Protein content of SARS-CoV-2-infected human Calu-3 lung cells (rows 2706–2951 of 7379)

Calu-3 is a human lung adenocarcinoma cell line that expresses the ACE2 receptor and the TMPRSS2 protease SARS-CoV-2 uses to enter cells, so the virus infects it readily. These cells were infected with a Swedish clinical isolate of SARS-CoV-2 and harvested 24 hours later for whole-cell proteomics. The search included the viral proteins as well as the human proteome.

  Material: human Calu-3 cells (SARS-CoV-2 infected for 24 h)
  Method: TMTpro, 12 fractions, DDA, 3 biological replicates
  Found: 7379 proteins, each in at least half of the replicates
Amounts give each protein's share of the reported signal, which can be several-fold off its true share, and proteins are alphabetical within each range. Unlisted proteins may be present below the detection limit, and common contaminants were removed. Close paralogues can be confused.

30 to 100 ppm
  A1CF (APOBEC1 complementation factor)
  AAMP (Angio-associated migratory cell protein)
  AAR2 (Protein AAR2 homolog)
  AASS (Alpha-aminoadipic semialdehyde synthase, mitochondrial)
  ACOT8 (Acyl-coenzyme A thioesterase 8)
  ACP2 (Lysosomal acid phosphatase)
  AKAP12 (A-kinase anchor protein 12)
  AKTIP (AKT-interacting protein)
  AP2S1 (AP-2 complex subunit sigma)
  AP3M1 (AP-3 complex subunit mu-1)
  APOOL (MICOS complex subunit MIC27)
  APPL2 (DCC-interacting protein 13-beta)
  ARHGAP12 (Rho GTPase-activating protein 12)
  ARHGAP17 (Rho GTPase-activating protein 17)
  ARIH1 (E3 ubiquitin-protein ligase ARIH1)
  ARMC6 (Armadillo repeat-containing protein 6)
  ARRB1 (Beta-arrestin-1)
  ASL (Argininosuccinate lyase)
  ASPSCR1 (Tether containing UBX domain for GLUT4)
  ATAD2 (ATPase family AAA domain-containing protein 2)
  ATP6V0A2 (V-type proton ATPase 116 kDa subunit a 2)
  B2M (Beta-2-microglobulin)
  BCAM (Basal cell adhesion molecule)
  BCKDHA (2-oxoisovalerate dehydrogenase subunit alpha, mitochondrial)
  BCL2L1 (Bcl-2-like protein 1)
  BPHL (Serine hydrolase BPHL)
  BPTF (Nucleosome-remodeling factor subunit BPTF)
  BROX (BRO1 domain-containing protein BROX)
  CADM1 (Cell adhesion molecule 1)
  CDC16 (Cell division cycle protein 16 homolog)
  CDC40 (Pre-mRNA-processing factor 17)
  CDK5 (Cyclin-dependent kinase 5)
  CDK6 (Cyclin-dependent kinase 6)
  CENPF (Centromere protein F)
  CFAP20 (Cilia- and flagella-associated protein 20)
  CFL2 (Cofilin-2)
  CHD2 (Chromodomain-helicase-DNA-binding protein 2)
  CIAO1 (Probable cytosolic iron-sulfur protein assembly protein CIAO1)
  CIRBP (Cold-inducible RNA-binding protein)
  CLCC1 (Chloride channel CLIC-like protein 1)
  COL12A1 (Collagen alpha-1(XII) chain)
  COL18A1 (Collagen alpha-1(XVIII) chain)
  COPZ1 (Coatomer subunit zeta-1)
  COQ8B (Atypical kinase COQ8B, mitochondrial)
  CPSF4 (Cleavage and polyadenylation specificity factor subunit 4)
  CRABP1 (Cellular retinoic acid-binding protein 1)
  CRABP2 (Cellular retinoic acid-binding protein 2)
  CRAT (Carnitine O-acetyltransferase)
  CRIP2 (Cysteine-rich protein 2)
  CROCC (Rootletin)
  CSK (Tyrosine-protein kinase CSK)
  CUL4A (Cullin-4A)
  DCAF13 (DDB1- and CUL4-associated factor 13)
  DDI2 (Protein DDI1 homolog 2)
  DDX28 (Probable ATP-dependent RNA helicase DDX28)
  DDX39A (ATP-dependent RNA helicase DDX39A)
  DERA (Deoxyribose-phosphate aldolase)
  DHODH (Dihydroorotate dehydrogenase (quinone), mitochondrial)
  DPY19L1 (Protein C-mannosyl-transferase DPY19L1)
  DTX3L (E3 ubiquitin-protein ligase DTX3L)
  EDC3 (Enhancer of mRNA-decapping protein 3)
  EEPD1 (Endonuclease/exonuclease/phosphatase family domain-containing protein 1)
  EIF2B3 (Translation initiation factor eIF2B subunit gamma)
  ENPEP (Glutamyl aminopeptidase)
  ERC1 (ELKS/Rab6-interacting/CAST family member 1)
  ERCC6L (DNA excision repair protein ERCC-6-like)
  EXOC2 (Exocyst complex component 2)
  FAM83H (Protein FAM83H)
  FARP1 (FERM, ARHGEF and pleckstrin domain-containing protein 1)
  FBXO2 (F-box only protein 2)
  FBXO22 (F-box only protein 22)
  FDX1 (Adrenodoxin, mitochondrial)
  FLAD1 (FAD synthase)
  FN3K (Fructosamine-3-kinase)
  GABARAP (Gamma-aminobutyric acid receptor-associated protein)
  GALM (Galactose mutarotase)
  GALNT5 (Polypeptide N-acetylgalactosaminyltransferase 5)
  GAPVD1 (GTPase-activating protein and VPS9 domain-containing protein 1)
  GCA (Grancalcin)
  GHITM (Growth hormone-inducible transmembrane protein)
  GNL3L (Guanine nucleotide-binding protein-like 3-like protein)
  GOPC (Golgi-associated PDZ and coiled-coil motif-containing protein)
  GPAA1 (GPI-anchor transamidase component GPAA1)
  GTF2E1 (General transcription factor IIE subunit 1)
  GUSB (Beta-glucuronidase)
  HMGN3 (High mobility group nucleosome-binding domain-containing protein 3)
  HNF1B (Hepatocyte nuclear factor 1-beta)
  HSD17B2 (17-beta-hydroxysteroid dehydrogenase type 2)
  HSPA14 (Heat shock 70 kDa protein 14)
  IFIT3 (Interferon-induced protein with tetratricopeptide repeats 3)
  INTS1 (Integrator complex subunit 1)
  ITGB6 (Integrin beta-6)
  KDM2A (Lysine-specific demethylase 2A)
  KIAA1671 (Uncharacterized protein KIAA1671)
  KIF1A (Kinesin-like protein KIF1A)
  KIF20A (Kinesin-like protein KIF20A)
  KIF2C (Kinesin-like protein KIF2C)
  KRI1 (Protein KRI1 homolog)
  LARP4 (La-related protein 4)
  LIPA (Lysosomal acid lipase/cholesteryl ester hydrolase)
  LRRC1 (Leucine-rich repeat-containing protein 1)
  LSM12 (Protein LSM12)
  LUC7L (Putative RNA-binding protein Luc7-like 1)
  MAP1S (Microtubule-associated protein 1S)
  MAP4K4 (Mitogen-activated protein kinase kinase kinase kinase 4)
  MAPK14 (Mitogen-activated protein kinase 14)
  MAPK4 (Mitogen-activated protein kinase 4)
  MAPRE2 (Microtubule-associated protein RP/EB family member 2)
  MBD2 (Methyl-CpG-binding domain protein 2)
  MED14 (Mediator of RNA polymerase II transcription subunit 14)
  MGAT1 (Alpha-1,3-mannosyl-glycoprotein 2-beta-N-acetylglucosaminyltransferase)
  MME (Neprilysin)
  MOB4 (MOB-like protein phocein)
  MRPL32 (Large ribosomal subunit protein bL32m)
  MRPL41 (Large ribosomal subunit protein mL41)
  MRPL47 (Large ribosomal subunit protein uL29m)
  MRPL57 (Large ribosomal subunit protein mL63)
  MRPS6 (Small ribosomal subunit protein bS6m)
  MTHFS (5-formyltetrahydrofolate cyclo-ligase)
  MYG1 (MYG1 exonuclease)
  NAA25 (N-alpha-acetyltransferase 25, NatB auxiliary subunit)
  NAGLU (Alpha-N-acetylglucosaminidase)
  NDC80 (Kinetochore protein NDC80 homolog)
  NDRG3 (Protein NDRG3)
  NDUFA5 (NADH dehydrogenase [ubiquinone] 1 alpha subcomplex subunit 5)
  NDUFB11 (NADH dehydrogenase [ubiquinone] 1 beta subcomplex subunit 11, mitochondrial)
  NDUFS4 (NADH dehydrogenase [ubiquinone] iron-sulfur protein 4, mitochondrial)
  NDUFS5 (NADH dehydrogenase [ubiquinone] iron-sulfur protein 5)
  NELFCD (Negative elongation factor C/D)
  NEMF (Ribosome quality control complex subunit NEMF)
  NGDN (Neuroguidin)
  NHLRC3 (NHL repeat-containing protein 3)
  OARD1 (ADP-ribose glycohydrolase OARD1)
  ODR4 (Protein odr-4 homolog)
  OGFOD1 (Prolyl 3-hydroxylase OGFOD1)
  ORC2 (Origin recognition complex subunit 2)
  OSBPL9 (Oxysterol-binding protein-related protein 9)
  OSTC (Oligosaccharyltransferase complex subunit OSTC)
  OXSM (3-oxoacyl-[acyl-carrier-protein] synthase, mitochondrial)
  PAFAH1B2 (Platelet-activating factor acetylhydrolase IB subunit alpha2)
  PALM3 (Paralemmin-3)
  PALS1 (Protein PALS1)
  PARVA (Alpha-parvin)
  PCCA (Propionyl-CoA carboxylase alpha chain, mitochondrial)
  PCYT2 (Ethanolamine-phosphate cytidylyltransferase)
  PDPR (Pyruvate dehydrogenase phosphatase regulatory subunit, mitochondrial)
  PECR (Peroxisomal trans-2-enoyl-CoA reductase)
  PFKFB3 (6-phosphofructo-2-kinase/fructose-2,6-bisphosphatase 3)
  PIGU (GPI-anchor transamidase component PIGU)
  PIN4 (Peptidyl-prolyl cis-trans isomerase NIMA-interacting 4)
  PITPNA (Phosphatidylinositol transfer protein alpha isoform)
  PLCB3 (1-phosphatidylinositol 4,5-bisphosphate phosphodiesterase beta-3)
  PLGRKT (Plasminogen receptor (KT))
  PLPP2 (Phospholipid phosphatase 2)
  PMM2 (Phosphomannomutase 2)
  PMVK (Phosphomevalonate kinase)
  PNPLA6 (Patatin-like phospholipase domain-containing protein 6)
  POLD2 (DNA polymerase delta subunit 2)
  POLR1C (DNA-directed RNA polymerases I and III subunit RPAC1)
  POLR1F (DNA-directed RNA polymerase I subunit RPA43)
  POLR2L (DNA-directed RNA polymerases I, II, and III subunit RPABC5)
  PPP2CA (Serine/threonine-protein phosphatase 2A catalytic subunit alpha isoform)
  PPP2R5D (Serine/threonine-protein phosphatase 2A 56 kDa regulatory subunit delta isoform)
  PPP4C (Serine/threonine-protein phosphatase 4 catalytic subunit)
  PPP4R1 (Serine/threonine-protein phosphatase 4 regulatory subunit 1)
  PPP4R2 (Serine/threonine-protein phosphatase 4 regulatory subunit 2)
  PRKCA (Protein kinase C alpha type)
  PTMS (Parathymosin)
  PUS7 (Pseudouridylate synthase 7 homolog)
  RAB9A (Ras-related protein Rab-9A)
  RABGGTA (Geranylgeranyl transferase type-2 subunit alpha)
  RBM19 (Probable RNA-binding protein 19)
  RBM42 (RNA-binding protein 42)
  RBMS2 (RNA-binding motif, single-stranded-interacting protein 2)
  RCOR1 (REST corepressor 1)
  REEP4 (Receptor expression-enhancing protein 4)
  RHPN2 (Rhophilin-2)
  RIOX1 (Ribosomal oxygenase 1)
  RNF214 (RING finger protein 214)
  RNPS1 (RNA-binding protein with serine-rich domain 1)
  RPA3 (Replication protein A 14 kDa subunit)
  RPS29 (Small ribosomal subunit protein uS14)
  RTKN (Rhotekin)
  SCAMP2 (Secretory carrier-associated membrane protein 2)
  SEPHS1 (Selenide, water dikinase 1)
  SEPTIN8 (Septin-8)
  SFSWAP (Splicing factor, suppressor of white-apricot homolog)
  SKIC2 (Superkiller complex protein 2)
  SKIC3 (Superkiller complex protein 3)
  SLC16A1 (Monocarboxylate transporter 1)
  SLC25A4 (ADP/ATP translocase 1)
  SLC27A2 (Long-chain fatty acid transport protein 2)
  SLMAP (Sarcolemmal membrane-associated protein)
  SMAD4 (Mothers against decapentaplegic homolog 4)
  SMARCAD1 (SWI/SNF-related matrix-associated actin-dependent regulator of chromatin subfamily A containing DEAD/H box 1)
  SMARCD1 (SWI/SNF-related matrix-associated actin-dependent regulator of chromatin subfamily D member 1)
  SNRPF (Small nuclear ribonucleoprotein F)
  SPECC1 (Cytospin-B)
  SPOUT1 (28S rRNA (uridine-N(3))-methyltransferase)
  SRC (Proto-oncogene tyrosine-protein kinase Src)
  SREK1 (Splicing regulatory glutamine/lysine-rich protein 1)
  SRFBP1 (Serum response factor-binding protein 1)
  SRPK1 (SRSF protein kinase 1)
  SRSF2 (Serine/arginine-rich splicing factor 2)
  SSU72 (RNA polymerase II subunit A C-terminal domain phosphatase SSU72)
  STAG1 (Cohesin subunit SA-1)
  STAMBP (STAM-binding protein)
  STK38 (Serine/threonine-protein kinase 38)
  STOM (Stomatin)
  STRBP (Spermatid perinuclear RNA-binding protein)
  STS (Steryl-sulfatase)
  SUGP1 (SURP and G-patch domain-containing protein 1)
  SUMO4 (Small ubiquitin-related modifier 4)
  SUN2 (SUN domain-containing protein 2)
  SUZ12 (Polycomb protein SUZ12)
  TBC1D9B (TBC1 domain family member 9B)
  TDRKH (Tudor and KH domain-containing protein)
  TESC (Calcineurin B homologous protein 3)
  TFB2M (Dimethyladenosine transferase 2, mitochondrial)
  THOC6 (THO complex subunit 6)
  TIA1 (Cytotoxic granule associated RNA binding protein TIA1)
  TIAL1 (Nucleolysin TIAR)
  TIMM17B (Mitochondrial import inner membrane translocase subunit Tim17-B)
  TMCO1 (Calcium load-activated calcium channel)
  TMEM70 (Transmembrane protein 70, mitochondrial)
  TMSB10 (Thymosin beta-10)
  TRAPPC3 (Trafficking protein particle complex subunit 3)
  TRMT1L (tRNA (guanine(27)-N(2))-dimethyltransferase)
  TRMT5 (tRNA (guanine(37)-N(1))-methyltransferase)
  TTN (Titin)
  TWF2 (Twinfilin-2)
  UAP1 (UDP-N-acetylhexosamine pyrophosphorylase)
  UGT1A1 (UDP-glucuronosyltransferase 1A1)
  UHRF1 (E3 ubiquitin-protein ligase UHRF1)
  USP15 (Ubiquitin carboxyl-terminal hydrolase 15)
  USP47 (Ubiquitin carboxyl-terminal hydrolase 47)
  VILL (Villin-like protein)
  VPS18 (Vacuolar protein sorting-associated protein 18 homolog)
  VPS53 (Vacuolar protein sorting-associated protein 53 homolog)
  WASF2 (Actin-binding protein WASF2)
  WDR26 (WD repeat-containing protein 26)
  WDR74 (WD repeat-containing protein 74)
  YES1 (Tyrosine-protein kinase Yes)
  YIPF4 (Protein YIPF4)
  YTHDC1 (YTH domain-containing protein 1)
  ZCCHC8 (Zinc finger CCHC domain-containing protein 8)